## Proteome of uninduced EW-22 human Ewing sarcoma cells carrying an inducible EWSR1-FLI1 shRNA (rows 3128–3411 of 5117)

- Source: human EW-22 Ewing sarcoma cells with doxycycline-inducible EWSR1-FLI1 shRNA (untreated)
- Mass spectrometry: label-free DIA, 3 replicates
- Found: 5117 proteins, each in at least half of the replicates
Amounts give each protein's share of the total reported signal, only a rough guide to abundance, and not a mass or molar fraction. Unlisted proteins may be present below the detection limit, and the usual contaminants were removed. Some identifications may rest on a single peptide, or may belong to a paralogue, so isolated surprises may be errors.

| Rank | Gene | Accession | Amount (ppm) |
| --- | --- | --- | --- |
| 3128 | FUCA1 | P04066 | 21 |
| 3129 | VPS51 | Q9UID3 | 21 |
| 3130 | RNF123 | Q5XPI4 | 21 |
| 3131 | MCAT | Q8IVS2 | 21 |
| 3132 | EXOSC5 | Q9NQT4 | 21 |
| 3133 | ATAD3B | Q5T9A4 | 21 |
| 3134 | GNAZ | P19086 | 21 |
| 3135 | CNPY4 | Q8N129 | 21 |
| 3136 | VKORC1 | Q9BQB6 | 21 |
| 3137 | MYO1B | O43795 | 21 |
| 3138 | RABGAP1L | Q5R372 | 21 |
| 3139 | LZTFL1 | Q9NQ48 | 21 |
| 3140 | MON2 | Q7Z3U7 | 21 |
| 3141 | SNRPC | P09234 | 21 |
| 3142 | FAM3C | Q92520 | 21 |
| 3143 | XPO6 | Q96QU8 | 21 |
| 3144 | FAM234A | Q9H0X4 | 21 |
| 3145 | RUNX3 | Q13761 | 21 |
| 3146 | ILK | Q13418 | 21 |
| 3147 | ITPR3 | Q14573 | 21 |
| 3148 | FRYL | O94915 | 21 |
| 3149 | PTPN6 | P29350 | 21 |
| 3150 | QTRT2 | Q9H974 | 21 |
| 3151 | PDLIM4 | P50479 | 21 |
| 3152 | ARHGEF7 | Q14155 | 21 |
| 3153 | NUP62 | P37198 | 21 |
| 3154 | BCKDHB | P21953 | 21 |
| 3155 | MAP2K4 | P45985 | 21 |
| 3156 | EMC4 | Q5J8M3 | 20 |
| 3157 | RING1 | Q06587 | 20 |
| 3158 | CLASP2 | O75122 | 20 |
| 3159 | PLCH1 | Q4KWH8 | 20 |
| 3160 | ATPAF1 | Q5TC12 | 20 |
| 3161 | GDAP1 | Q8TB36 | 20 |
| 3162 | RPL26L1 | Q9UNX3 | 20 |
| 3163 | UBE2C | O00762 | 20 |
| 3164 | IRF2BP1 | Q8IU81 | 20 |
| 3165 | GID8 | Q9NWU2 | 20 |
| 3166 | MAD1L1 | Q9Y6D9 | 20 |
| 3167 | PIGU | Q9H490 | 20 |
| 3168 | PTDSS1 | P48651 | 20 |
| 3169 | PRKAG1 | P54619 | 20 |
| 3170 | KMO | O15229 | 20 |
| 3171 | USP19 | O94966 | 20 |
| 3172 | MYO18A | Q92614 | 20 |
| 3173 | PRPSAP1 | Q14558 | 20 |
| 3174 | CRAT | P43155 | 20 |
| 3175 | PBX1 | P40424 | 20 |
| 3176 | CHAF1A | Q13111 | 20 |
| 3177 | CPOX | P36551 | 20 |
| 3178 | OCIAD2 | Q56VL3 | 20 |
| 3179 | PELO | Q9BRX2 | 20 |
| 3180 | MLF2 | Q15773 | 20 |
| 3181 | RCL1 | Q9Y2P8 | 20 |
| 3182 | TUT4 | Q5TAX3 | 20 |
| 3183 | TSEN15 | Q8WW01 | 20 |
| 3184 | PPM1A | P35813 | 20 |
| 3185 | ABAT | P80404 | 20 |
| 3186 | MGME1 | Q9BQP7 | 20 |
| 3187 | MRPS6 | P82932 | 20 |
| 3188 | LRWD1 | Q9UFC0 | 20 |
| 3189 | NEDD1 | Q8NHV4 | 20 |
| 3190 | LIG3 | P49916 | 20 |
| 3191 | MTPN | P58546 | 20 |
| 3192 | POLR1B | Q9H9Y6 | 20 |
| 3193 | SCD | O00767 | 20 |
| 3194 | UFSP2 | Q9NUQ7 | 20 |
| 3195 | CTIF | O43310 | 20 |
| 3196 | UBE2H | P62256 | 20 |
| 3197 | ZNF444 | Q8N0Y2 | 20 |
| 3198 | SURF6 | O75683 | 20 |
| 3199 | ELP4 | Q96EB1 | 20 |
| 3200 | UBE2R2 | Q712K3 | 20 |
| 3201 | RNASET2 | O00584 | 20 |
| 3202 | CYP4F22 | Q6NT55 | 20 |
| 3203 | TFCP2 | Q12800 | 20 |
| 3204 | NMNAT1 | Q9HAN9 | 20 |
| 3205 | NDUFAF4 | Q9P032 | 20 |
| 3206 | CDC123 | O75794 | 20 |
| 3207 | RELCH | Q9P260 | 20 |
| 3208 | EI24 | O14681 | 20 |
| 3209 | C11orf68 | Q9H3H3 | 20 |
| 3210 | SPTLC2 | O15270 | 20 |
| 3211 | TPBG | Q13641 | 20 |
| 3212 | HAGH | Q16775 | 20 |
| 3213 | MT-ATP6 | P00846 | 20 |
| 3214 | CYB5R1 | Q9UHQ9 | 20 |
| 3215 | TMEM245 | Q9H330 | 20 |
| 3216 | FLOT1 | O75955 | 20 |
| 3217 | RPS6KB1 | P23443 | 19 |
| 3218 | AAMP | Q13685 | 19 |
| 3219 | PATJ | Q8NI35 | 19 |
| 3220 | ISY1 | Q9ULR0 | 19 |
| 3221 | SPN | P16150 | 19 |
| 3222 | MARK3 | P27448 | 19 |
| 3223 | PIGK | Q92643 | 19 |
| 3224 | ZNHIT2 | Q9UHR6 | 19 |
| 3225 | STK26 | Q9P289 | 19 |
| 3226 | SAP30BP | Q9UHR5 | 19 |
| 3227 | LYPLAL1 | Q5VWZ2 | 19 |
| 3228 | ARPC1B | O15143 | 19 |
| 3229 | ALG2 | Q9H553 | 19 |
| 3230 | FJX1 | Q86VR8 | 19 |
| 3231 | TMED7 | Q9Y3B3 | 19 |
| 3232 | ABHD16A | O95870 | 19 |
| 3233 | OSBPL8 | Q9BZF1 | 19 |
| 3234 | ACADSB | P45954 | 19 |
| 3235 | ATAD2 | Q6PL18 | 19 |
| 3236 | AAR2 | Q9Y312 | 19 |
| 3237 | EXOSC4 | Q9NPD3 | 19 |
| 3238 | CNOT11 | Q9UKZ1 | 19 |
| 3239 | UBE2E1 | P51965 | 19 |
| 3240 | MAN2B1 | O00754 | 19 |
| 3241 | INTS14 | Q96SY0 | 19 |
| 3242 | SHTN1 | A0MZ66 | 19 |
| 3243 | ARL1 | P40616 | 19 |
| 3244 | LAMA2 | P24043 | 19 |
| 3245 | MMRN2 | Q9H8L6 | 19 |
| 3246 | SRD5A3 | Q9H8P0 | 19 |
| 3247 | MSH3 | P20585 | 19 |
| 3248 | FAM20A | Q96MK3 | 19 |
| 3249 | HDAC7 | Q8WUI4 | 19 |
| 3250 | RHOBTB3 | O94955 | 19 |
| 3251 | PODXL | O00592 | 19 |
| 3252 | EPHA2 | P29317 | 19 |
| 3253 | EHMT1 | Q9H9B1 | 19 |
| 3254 | RANBP9 | Q96S59 | 19 |
| 3255 | TCF20 | Q9UGU0 | 19 |
| 3256 | SMYD3 | Q9H7B4 | 19 |
| 3257 | ACOX1 | Q15067 | 19 |
| 3258 | SENP3 | Q9H4L4 | 19 |
| 3259 | IER3IP1 | Q9Y5U9 | 19 |
| 3260 | CDK11B | P21127 | 19 |
| 3261 | SLC25A10 | Q9UBX3 | 19 |
| 3262 | CFH | P08603 | 19 |
| 3263 | GADD45GIP1 | Q8TAE8 | 19 |
| 3264 | LEMD3 | Q9Y2U8 | 19 |
| 3265 | RBM19 | Q9Y4C8 | 19 |
| 3266 | AP3S1 | Q92572 | 19 |
| 3267 | LDHAL6A | Q6ZMR3 | 19 |
| 3268 | VKORC1L1 | Q8N0U8 | 19 |
| 3269 | ARMC8 | Q8IUR7 | 19 |
| 3270 | JMJD6 | Q6NYC1 | 19 |
| 3271 | TTC4 | O95801 | 19 |
| 3272 | UTP6 | Q9NYH9 | 19 |
| 3273 | UTP15 | Q8TED0 | 19 |
| 3274 | ABLIM1 | O14639 | 18 |
| 3275 | B4GAT1 | O43505 | 18 |
| 3276 | CNPY3 | Q9BT09 | 18 |
| 3277 | GCDH | Q92947 | 18 |
| 3278 | VPS33B | Q9H267 | 18 |
| 3279 | ASAP1 | Q9ULH1 | 18 |
| 3280 | INTS11 | Q5TA45 | 18 |
| 3281 | VMA21 | Q3ZAQ7 | 18 |
| 3282 | POLB | P06746 | 18 |
| 3283 | EXOC8 | Q8IYI6 | 18 |
| 3284 | TP53RK | Q96S44 | 18 |
| 3285 | SAR1B | Q9Y6B6 | 18 |
| 3286 | UBE2Q1 | Q7Z7E8 | 18 |
| 3287 | ASCC1 | Q8N9N2 | 18 |
| 3288 | CDC42BPA | Q5VT25 | 18 |
| 3289 | NDC1 | Q9BTX1 | 18 |
| 3290 | ZNFX1 | Q9P2E3 | 18 |
| 3291 | PAWR | Q96IZ0 | 18 |
| 3292 | TK1 | P04183 | 18 |
| 3293 | PSMC3IP | Q9P2W1 | 18 |
| 3294 | NEU2 | Q9Y3R4 | 18 |
| 3295 | KLC4 | Q9NSK0 | 18 |
| 3296 | ATG5 | Q9H1Y0 | 18 |
| 3297 | NIN | Q8N4C6 | 18 |
| 3298 | GOLGA3 | Q08378 | 18 |
| 3299 | MAGT1 | Q9H0U3 | 18 |
| 3300 | ITGA5 | P08648 | 18 |
| 3301 | DAXX | Q9UER7 | 18 |
| 3302 | MRPL28 | Q13084 | 18 |
| 3303 | SHPK | Q9UHJ6 | 18 |
| 3304 | CHMP7 | Q8WUX9 | 18 |
| 3305 | CLU | P10909 | 18 |
| 3306 | VPS52 | Q8N1B4 | 18 |
| 3307 | ACOX2 | Q99424 | 18 |
| 3308 | RAB4A | P20338 | 18 |
| 3309 | CEP97 | Q8IW35 | 18 |
| 3310 | SMARCD2 | Q92925 | 18 |
| 3311 | MYOF | Q9NZM1 | 18 |
| 3312 | ABI2 | Q9NYB9 | 18 |
| 3313 | SETD1A | O15047 | 18 |
| 3314 | DNMBP | Q6XZF7 | 18 |
| 3315 | UTP18 | Q9Y5J1 | 18 |
| 3316 | PPP2R5C | Q13362 | 18 |
| 3317 | SLC41A3 | Q96GZ6 | 18 |
| 3318 | MRPL16 | Q9NX20 | 18 |
| 3319 | HYPK | Q9NX55 | 18 |
| 3320 | MORF4L1 | Q9UBU8 | 18 |
| 3321 | CCDC88C | Q9P219 | 18 |
| 3322 | INPP5D | Q92835 | 18 |
| 3323 | GJA1 | P17302 | 18 |
| 3324 | MAPK8IP3 | Q9UPT6 | 18 |
| 3325 | NAPG | Q99747 | 18 |
| 3326 | CISD2 | Q8N5K1 | 18 |
| 3327 | ATP2B1 | P20020 | 18 |
| 3328 | DYNLL2 | Q96FJ2 | 18 |
| 3329 | RDH14 | Q9HBH5 | 18 |
| 3330 | SGPL1 | O95470 | 18 |
| 3331 | MRPS15 | P82914 | 18 |
| 3332 | GINS4 | Q9BRT9 | 18 |
| 3333 | PFKFB3 | Q16875 | 18 |
| 3334 | RAD23A | P54725 | 18 |
| 3335 | ATP6V1F | Q16864 | 17 |
| 3336 | TOP3B | O95985 | 17 |
| 3337 | CKAP2 | Q8WWK9 | 17 |
| 3338 | MFAP1 | P55081 | 17 |
| 3339 | DERL2 | Q9GZP9 | 17 |
| 3340 | FIP1L1 | Q6UN15 | 17 |
| 3341 | CMSS1 | Q9BQ75 | 17 |
| 3342 | SLC29A1 | Q99808 | 17 |
| 3343 | TMX4 | Q9H1E5 | 17 |
| 3344 | CYFIP2 | Q96F07 | 17 |
| 3345 | BAIAP2 | Q9UQB8 | 17 |
| 3346 | SLC30A7 | Q8NEW0 | 17 |
| 3347 | NCBP3 | Q53F19 | 17 |
| 3348 | PATL1 | Q86TB9 | 17 |
| 3349 | UCHL3 | P15374 | 17 |
| 3350 | PRKAA1 | Q13131 | 17 |
| 3351 | TLR2 | O60603 | 17 |
| 3352 | SUN1 | O94901 | 17 |
| 3353 | MARCHF5 | Q9NX47 | 17 |
| 3354 | FLRT3 | Q9NZU0 | 17 |
| 3355 | SLC25A20 | O43772 | 17 |
| 3356 | NT5DC1 | Q5TFE4 | 17 |
| 3357 | ADO | Q96SZ5 | 17 |
| 3358 | RUSF1 | Q96GQ5 | 17 |
| 3359 | TMTC3 | Q6ZXV5 | 17 |
| 3360 | PLK1 | P53350 | 17 |
| 3361 | SFXN3 | Q9BWM7 | 17 |
| 3362 | POLE | Q07864 | 17 |
| 3363 | BPHL | Q86WA6 | 17 |
| 3364 | RB1CC1 | Q8TDY2 | 17 |
| 3365 | SPATA16 | Q9BXB7 | 17 |
| 3366 | POLR2G | P62487 | 17 |
| 3367 | LDAH | Q9H6V9 | 17 |
| 3368 | ABHD12 | Q8N2K0 | 17 |
| 3369 | DLGAP4 | Q9Y2H0 | 17 |
| 3370 | SPR | P35270 | 17 |
| 3371 | TAF6L | Q9Y6J9 | 17 |
| 3372 | ERI1 | Q8IV48 | 17 |
| 3373 | NFYA | P23511 | 17 |
| 3374 | CEP152 | O94986 | 17 |
| 3375 | IRF2BPL | Q9H1B7 | 17 |
| 3376 | NUCB2 | P80303 | 17 |
| 3377 | ARFGAP3 | Q9NP61 | 17 |
| 3378 | PFDN6 | O15212 | 17 |
| 3379 | TMT1B | Q6UX53 | 17 |
| 3380 | NDUFA6 | P56556 | 17 |
| 3381 | AFG2B | Q9BVQ7 | 17 |
| 3382 | ARFGEF1 | Q9Y6D6 | 17 |
| 3383 | PEX11B | O96011 | 17 |
| 3384 | CSRP3 | P50461 | 17 |
| 3385 | MRPL30 | Q8TCC3 | 17 |
| 3386 | GKAP1 | Q5VSY0 | 17 |
| 3387 | PAK1IP1 | Q9NWT1 | 17 |
| 3388 | FDXR | P22570 | 17 |
| 3389 | DCXR | Q7Z4W1 | 17 |
| 3390 | IQGAP2 | Q13576 | 17 |
| 3391 | PEG10 | Q86TG7 | 17 |
| 3392 | MRPL12 | P52815 | 17 |
| 3393 | SP140L | Q9H930 | 17 |
| 3394 | TRIR | Q9BQ61 | 16 |
| 3395 | DCAKD | Q8WVC6 | 16 |
| 3396 | ORC2 | Q13416 | 16 |
| 3397 | NEDD8 | Q15843 | 16 |
| 3398 | GNB4 | Q9HAV0 | 16 |
| 3399 | MRPL27 | Q9P0M9 | 16 |
| 3400 | ARHGAP30 | Q7Z6I6 | 16 |
| 3401 | CTCF | P49711 | 16 |
| 3402 | ATP4A | P20648 | 16 |
| 3403 | PTPRA | P18433 | 16 |
| 3404 | WFS1 | O76024 | 16 |
| 3405 | IAH1 | Q2TAA2 | 16 |
| 3406 | MRPS11 | P82912 | 16 |
| 3407 | UBA5 | Q9GZZ9 | 16 |
| 3408 | ORC4 | O43929 | 16 |
| 3409 | TRMT2B | Q96GJ1 | 16 |
| 3410 | RPL36A | P83881 | 16 |
| 3411 | BAG3 | O95817 | 16 |